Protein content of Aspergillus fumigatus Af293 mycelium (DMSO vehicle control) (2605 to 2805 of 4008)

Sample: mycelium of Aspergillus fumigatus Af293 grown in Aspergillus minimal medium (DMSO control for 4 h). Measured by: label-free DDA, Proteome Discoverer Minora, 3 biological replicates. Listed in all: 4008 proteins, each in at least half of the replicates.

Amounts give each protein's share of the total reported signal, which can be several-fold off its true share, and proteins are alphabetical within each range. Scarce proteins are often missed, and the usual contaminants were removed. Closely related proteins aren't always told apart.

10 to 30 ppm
Gene or accession	Description
Afu1g00510	D-lactate dehydrogenase (cytochrome)
Afu1g02610	Ortholog(s) have nucleolus localization
Afu1g02780	Ortholog(s) have asparaginase activity, role in asparagine catabolic process, cellular response to nitrogen starvation and Golgi apparatus, cell wall
Afu1g02900	Ortholog(s) have role in cellular bud site selection, pyridoxal phosphate biosynthetic process and cytosol, nucleus localization
Afu1g03690	Predicted adhesin-like protein
Afu1g04490	Ortholog(s) have cytosol, nucleus localization
Afu1g05180	Ortholog(s) have peptide alpha-N-acetyltransferase activity, role in N-terminal peptidyl-methionine acetylation, mitochondrion inheritance, regul
Afu1g05970	
Afu1g06220	Ortholog(s) have cytosol, nucleus localization
Afu1g06230	Ortholog(s) have rRNA binding activity, role in conjugation with cellular fusion, ribosomal large subunit assembly and nucleolus localization
Afu1g06630	Ortholog(s) have cytosol, nucleus localization
Afu1g06850	Ortholog(s) have role in proteasome-mediated ubiquitin-dependent protein catabolic process and cytosol localization
Afu1g07230	Has domain(s) with predicted protein disulfide oxidoreductase activity
Afu1g07490	Has domain(s) with predicted microtubule binding activity, role in microtubule cytoskeleton organization and cytoplasm localization
Afu1g08880	Ortholog(s) have copper chaperone activity and role in cellular copper ion homeostasis, cellular iron ion homeostasis, cellular response to oxidative st
Afu1g10800	Thioesterase family protein
Afu1g11160	Ortholog(s) have nucleolus localization
Afu1g11535	
Afu1g12750	Ortholog(s) have role in interspecies interaction between organisms
Afu1g13290	Ortholog(s) have SAGA complex localization
Afu1g14650	Ortholog(s) have role in single-species biofilm formation on inanimate substrate and cytosol, nucleus localization
Afu1g16550	Dihydrouridine synthase family protein
Afu1g16600	Has domain(s) with predicted RNA binding, ribonuclease T2 activity
Afu1g16780	Ortholog(s) have protein serine/threonine kinase activity
Afu1g16850	Putative sphinganine hydroxylase with a predicted role in the hydroxylation of dihydrosphingosine (DHS) at position C-4
Afu2g00970	Putative zinc-containing alcohol dehydrogenase
Afu2g01530	
Afu2g01840	Ortholog(s) have cytoplasm, nucleus localization
Afu2g02890	Ortholog(s) have tRNA 2'-phosphotransferase activity, role in tRNA splicing, via endonucleolytic cleavage and ligation and cytoplasm, nucleus localization
Afu2g02910	Ortholog(s) have catechol 1,2-dioxygenase activity and role in catechol catabolic process, ortho-cleavage
Afu2g03060	Ortholog(s) have role in mRNA cis splicing, via spliceosome and mitochondrion, nuclear telomeric heterochromatin localization
Afu2g03070	Has domain(s) with predicted DNA binding activity, role in DNA recombination, double-strand break repair and nucleus localization
Afu2g03840	Ortholog(s) have role in protein targeting to mitochondrion and cytosol, mitochondrial sorting and assembly machinery complex, nucleus localization
Afu2g05400	Ortholog(s) have hydrolase activity, hydrolyzing O-glycosyl compounds activity and role in xyloglucan metabolic process
Afu2g05420	Ortholog(s) have nucleolus localization
Afu2g05780	Ortholog(s) have mRNA guanylyltransferase activity, role in 7-methylguanosine RNA capping and nucleus localization
Afu2g06190	Ortholog(s) have DNA-directed DNA polymerase activity, double-stranded DNA binding, single-stranded DNA binding activity
Afu2g06240	Ortholog(s) have dCMP deaminase activity, role in dTMP biosynthetic process, dUMP biosynthetic process and cytosol, nucleus localization
Afu2g07950	Ortholog(s) have cytosol localization
Afu2g08630	Ortholog(s) have endoplasmic reticulum localization
Afu2g08660	Ortholog(s) have role in cation homeostasis
Afu2g09110	Has domain(s) with predicted ammonia-lyase activity, role in L-phenylalanine catabolic process, biosynthetic process and cytoplasm localization
Afu2g09160	Ortholog(s) have cytosol, nucleus localization
Afu2g10340	Ortholog(s) have role in filamentous growth and cytosol, mitotic spindle pole body, nucleus localization
Afu2g10370	Has domain(s) with predicted iron-sulfur cluster binding, structural molecule activity and role in iron-sulfur cluster assembly
Afu2g10800	Ortholog(s) have endoplasmic reticulum localization
Afu2g10910	Putative maltose permease
Afu2g10960	Putative alcohol dehydrogenase
Afu2g11100	
Afu2g11860	
Afu2g12910	
Afu2g12920	Has domain(s) with predicted ATP binding, nucleoside-triphosphatase activity, nucleotide binding activity
Afu2g13120	
Afu2g13160	
Afu2g14220	Ortholog(s) have lysophosphatidic acid acyltransferase activity, role in cellular triglyceride homeostasis, lipid particle organization, prot
Afu2g14310	Has domain(s) with predicted nucleoside-triphosphatase activity, nucleotide binding activity
Afu2g14760	Putative BCS1-like ATPase
Afu2g16692	Ortholog(s) have cytoplasm localization
Afu2g16900	Has domain(s) with predicted catalytic activity
Afu2g17050	
Afu3g01320	Has domain(s) with predicted S-adenosylmethionine-homocysteine S-methyltransferase activity
Afu3g04130	
Afu3g04310	Ortholog(s) have cell division site, cytosol, mitotic spindle pole body, nucleus localization
Afu3g05790	
Afu3g05840	Ortholog(s) have nucleolus, preribosome localization
Afu3g05850	
Afu3g06620	Ortholog(s) have cell division site, cell tip, cytosol, nucleus localization
Afu3g07940	
Afu3g08000	Ortholog(s) have ATPase activity, protein heterodimerization activity, role in fatty acid metabolic process, protein import into peroxisome matrix, rec
Afu3g08265	
Afu3g09020	Ortholog(s) have cytoplasm, nuclear chromatin localization
Afu3g09080	Ortholog(s) have nucleus localization
Afu3g09250	Has domain(s) with predicted hydrolase activity, hydrolyzing O-glycosyl compounds activity and role in carbohydrate metabolic process
Afu3g09630	Ortholog(s) have asparagine-tRNA ligase activity, role in mitochondrial asparaginyl-tRNA aminoacylation and mitochondrion localization
Afu3g09810	Ortholog(s) have role in CVT pathway, intra-Golgi vesicle-mediated transport and Golgi transport complex localization
Afu3g10220	Ortholog(s) have cytoplasmic mRNA processing body localization
Afu3g11130	
Afu3g11210	
Afu3g11380	Ortholog(s) have DNA translocase activity, RNA polymerase II activating transcription factor binding activity
Afu3g11920	Has domain(s) with predicted catalytic activity, lyase activity and role in metabolic process
Afu3g13850	Ortholog(s) have role in protein de-ADP-ribosylation
Afu3g14665	Ortholog of Neosartorya fischeri NRRL 181 : NFIA_062590 and Aspergillus fumigatus A1163 : AFUB_034560
Afu4g00195	
Afu4g01560	Putative major facilitator superfamily (MFS) myo-inositol transporter
Afu4g02980	Ortholog(s) have cytosol, nucleus localization
Afu4g04260	Ortholog(s) have role in tRNA modification and cytosol, nucleus localization
Afu4g04590	Ortholog(s) have mitochondrion localization
Afu4g04815	Ortholog(s) have mitochondrial outer membrane localization
Afu4g05880	Ortholog(s) have role in endonucleolytic cleavage in 5'-ETS of tricistronic rRNA transcript (SSU-rRNA, 5.8S rRNA and LSU-rRNA), more
Afu4g06130	Ortholog(s) have cytosol, nucleus localization
Afu4g07060	
Afu4g07680	Putative INSIG homolog, sterol sensing factor
Afu4g08290	
Afu4g11830	Ortholog(s) have U2-type spliceosomal complex localization
Afu4g12890	Ortholog(s) have role in nuclear migration
Afu4g13030	Ortholog(s) have mitochondrion localization
Afu4g13490	Ortholog(s) have cell division site, cell tip, mitotic spindle pole body localization
Afu4g13560	Ortholog(s) have ubiquitin-specific protease activity, role in protein deubiquitination and cytosol, ribosome localization
Afu4g13960	Has domain(s) with predicted 2-dehydropantoate 2-reductase activity, NADP binding, coenzyme binding, oxidoreductase activity, oxidoreductase activity, acting
Afu4g14060	Has domain(s) with predicted ATP binding activity
Afu4g14240	Has domain(s) with predicted O-methyltransferase activity
Afu4g14780	Putative cytochrome P450 monooxygenase
Afu4g14850	3-ketosteroid-delta-1-dehydrogenase, putative
Afu5g00590	
Afu5g02060	
Afu5g02310	
Afu5g02400	Ortholog(s) have cytosol, mitotic spindle pole body, nucleus localization
Afu5g02640	Has domain(s) with predicted O-methyltransferase activity
Afu5g03160	Has domain(s) with predicted ATP binding, protein kinase activity, protein tyrosine kinase activity and role in protein phosphorylation
Afu5g03800	Putative high-affinity iron permease
Afu5g03870	
Afu5g04060	Ortholog(s) have ubiquitin-protein transferase activity
Afu5g04200	Ortholog(s) have mitotic spindle pole body, nucleus localization
Afu5g07240	Has domain(s) with predicted nucleic acid binding activity
Afu5g07800	
Afu5g08300	Ortholog(s) have role in conidium formation, hyphal growth, mitotic actomyosin contractile ring assembly and actomyosin contractile ring localization
Afu5g08980	Ortholog(s) have ubiquinone binding activity
Afu5g09720	Has domain(s) with predicted oxidoreductase activity and role in oxidation-reduction process
Afu5g10830	Ortholog(s) have U2-type spliceosomal complex localization
Afu5g10990	Ortholog(s) have extracellular region localization
Afu5g11630	
Afu5g11840	Ortholog(s) have protein serine/threonine kinase activity
Afu5g12430	Ortholog(s) have mitochondrion localization
Afu5g12510	Putative adenylate-forming enzyme
Afu5g13060	
Afu5g13800	Has domain(s) with predicted FMN binding, oxidoreductase activity and role in oxidation-reduction process
Afu5g13890	
Afu5g13990	
Afu6g02930	Ortholog of A. nidulans AN8766
Afu6g03350	Has domain(s) with predicted N-acetyltransferase activity
Afu6g04540	Calcineurin regulatory subunit
Afu6g04660	
Afu6g04690	Ortholog(s) have extracellular region localization
Afu6g04940	Ortholog(s) have F-bar domain binding, cytoskeletal protein binding, profilin binding activity
Afu6g06570	Protein similar to S. cerevisiae FMP32
Afu6g09010	Ortholog(s) have mRNA binding activity, role in mRNA splice site selection and U1 snRNP, U2-type prespliceosome, cytosol localization
Afu6g09030	
Afu6g09440	
Afu6g09950	Ortholog(s) have nucleus localization
Afu6g11060	Ortholog(s) have nucleus localization
Afu6g11680	Has domain(s) with predicted catalytic activity, magnesium ion binding, thiamine pyrophosphate binding activity
Afu6g11790	
Afu6g12050	Nonribosomal peptide synthetase 11
Afu6g12750	Ortholog(s) have COPI-coated vesicle, Golgi apparatus, nuclear periphery localization
Afu6g13430	Ortholog(s) have role in cellular response to drug
Afu7g02210	Ortholog(s) have role in rRNA processing, ribosomal small subunit assembly and CURI complex, UTP-C complex, cytosol localization
Afu7g02490	
Afu7g04020	
Afu7g04670	Ortholog(s) have unfolded protein binding activity, role in mitochondrial proton-transporting ATP synthase complex assembly and mitochondrion localization
Afu7g05340	Conserved protein, predicted adhesin
Afu7g05580	Putative phospholipase D
Afu7g05600	Ortholog(s) have cytosol, nucleus localization
Afu7g06770	Conserved protein of unknown function
Afu8g00100	Has domain(s) with predicted ATP binding, aminoacyl-tRNA ligase activity, role in tRNA aminoacylation for protein translation and cytoplasm localization
Afu8g00570	Putative hydrolase
Afu8g01980	
Afu8g02560	Ortholog(s) have glyceraldehyde-3-phosphate dehydrogenase (NAD+) (phosphorylating) activity and extracellular region, intracellular, membrane localization
Afu8g02800	Ortholog(s) have dehydrodolichyl diphosphate synthase activity and role in dolichol biosynthetic process, protein glycosylation
Afu8g04590	Ortholog(s) have U4/U6 x U5 tri-snRNP complex, cytosol localization
Afu8g05270	Has domain(s) with predicted DNA binding, RNA polymerase II transcription factor activity, sequence-specific DNA binding, zinc ion binding activit
Afu8g05290	
Afu8g05850	Has domain(s) with predicted oxidoreductase activity and role in oxidation-reduction process
Afu8g06350	Putative esterase family protein
AfuMt00020	Has domain(s) with predicted NADH dehydrogenase (ubiquinone) activity and role in ATP synthesis coupled electron transport

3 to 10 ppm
Id	Protein name
Afu1g04340	
Afu1g04360	
Afu1g06200	Protein processing in the ER protein perA
Afu1g10270	Pyridoxal reductase (AKR8), putative
Afu1g13600	
Afu1g13870	Ortholog(s) have endoplasmic reticulum localization
Afu2g03500	Has domain(s) with predicted transmembrane transporter activity, role in transmembrane transport and integral component of membrane localization
Afu2g08390	Ortholog(s) have role in mRNA 3'-end processing and cytosol, mRNA cleavage and polyadenylation specificity factor complex, nuclear chromatin localization
Afu2g09760	Has domain(s) with predicted structural constituent of ribosome activity, role in translation and ribosome localization
Afu2g10740	Ortholog(s) have role in thiamine biosynthetic process and cytosol localization
Afu2g13300	
Afu2g15880	Ortholog(s) have role in error-prone translesion synthesis and cytosol, nucleus localization
Afu2g16250	
Afu3g10255	
Afu3g11120	Glutamate decarboxylase
Afu3g12920	Nonribosomal peptide synthase (NRPS)
Afu4g02810	Has domain(s) with predicted catalytic activity, coenzyme binding activity and role in cellular metabolic process
Afu4g04440	
Afu4g04670	
Afu4g07620	Has domain(s) with predicted role in mitotic nuclear division and chromosome, centromeric region, nucleus localization
Afu4g12190	
Afu4g12720	Ortholog(s) have phosphoprotein phosphatase activity, role in endoplasmic reticulum unfolded protein response, protein dephosphorylation, traversing
Afu4g13080	MFS monosaccharide transporter
Afu5g03600	
Afu5g06660	UPF0187 domain membrane protein
Afu5g11120	Ortholog(s) have RNA polymerase I activity, RNA polymerase II activity, RNA polymerase III activity, RNA-directed RNA polymerase activity
Afu5g13210	
Afu6g02110	Has domain(s) with predicted DNA binding, protein dimerization activity
Afu6g04030	Ortholog(s) have role in hyphal growth
Afu6g04520	
Afu6g08760	Ortholog(s) have mitochondrion localization
Afu6g12470	Ortholog(s) have cell division site, cytosol, nucleus localization
Afu6g14280	protein of unknown function
Afu7g04080	3-ketoacyl-CoA thiolase
Afu7g05980	
Afu8g02760	Putative mitochondrial ornithine carrier protein
Afu8g06360	Putative alpha-1,3-glucanase